GstD1 (Glutathione S-transferase 1, isoform C) in Anopheles gambiae

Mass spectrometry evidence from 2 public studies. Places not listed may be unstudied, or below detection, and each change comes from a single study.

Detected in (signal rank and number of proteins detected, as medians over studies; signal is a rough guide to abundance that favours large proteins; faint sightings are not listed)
Ag55 cells (Anopheles gambiae with Autographa californica multiple nucleopolyhedrovirus)  no. 220 of 1300 (1 study)
salivary gland  no. 470 of 2600 (1 study)
salivary gland (Anopheles gambiae with Plasmodium berghei)  no. 530 of 3000 (1 study)